== SPAC5H10.09c Probable 3-methyl-2-oxobutanoate hydroxymethyltransferase, Schizosaccharomyces pombe ==

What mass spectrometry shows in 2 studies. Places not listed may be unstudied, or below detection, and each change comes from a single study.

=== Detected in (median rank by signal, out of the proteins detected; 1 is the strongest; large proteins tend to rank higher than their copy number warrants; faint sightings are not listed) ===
• cultured cells: #2300 of 3600 (1 study)

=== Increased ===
• fission yeast p41-nmt1:slp1 cells grown in EMM; thiamine (3 h, slp1 repression) vs no thiamine (3 h): 1.8× (n=4)
• fission yeast p41-nmt1:slp1 cells grown in EMM; thiamine (6 h, slp1 repression) vs 0 h: quantified only in 6 h thiamine (n=4)